**Human plasma metabolites on exclusive enteral nutrition versus an omnivore diet, day 5**

Healthy omnivores living in an inpatient unit were randomly assigned either to a fibre-free liquid formula (Modulen), given as exclusive enteral nutrition, or to a controlled omnivore diet with a similar macronutrient makeup. Plasma from day 5, before any antibiotics were given, compares the two diets.

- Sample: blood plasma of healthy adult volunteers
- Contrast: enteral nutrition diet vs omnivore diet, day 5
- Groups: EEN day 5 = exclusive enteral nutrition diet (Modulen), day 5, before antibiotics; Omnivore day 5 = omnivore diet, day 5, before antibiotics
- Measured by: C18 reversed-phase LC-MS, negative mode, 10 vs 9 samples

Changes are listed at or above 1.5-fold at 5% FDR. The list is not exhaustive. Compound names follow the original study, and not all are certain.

Of 66 compounds tested, 2 were higher and 4 lower in “EEN day 5” than in “Omnivore day 5”.

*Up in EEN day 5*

| compound | factor |
| --- | --- |
| Phytanic acid | 4.3× |
| Capric acid | 3.3× |

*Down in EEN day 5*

| name | factor |
| --- | --- |
| Chenodeoxycholic acid | 6.5× |
| 4-Hydroxystyrene | 2× |
| 4-Hydroxyphenylacetic acid | 1.6× |
| 9,10-DiHOME | 1.5× |

Phytanic acid, a branched fatty acid that comes mainly from dairy and ruminant fat, and the medium-chain capric acid are higher on the formula, which fits a milk-fat-based product. Chenodeoxycholic acid, a primary bile acid, is lower on the formula.